**A0A287Y035 – Uncharacterized protein in Hordeum vulgare**

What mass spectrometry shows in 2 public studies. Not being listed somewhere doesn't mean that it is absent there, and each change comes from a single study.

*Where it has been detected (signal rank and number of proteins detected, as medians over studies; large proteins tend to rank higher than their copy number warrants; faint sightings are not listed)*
shoot	no. 820 of 1800 (1 study)
root	no. 940 of 1900 (1 study)
root tip	no. 1700 of 3900 (1 study)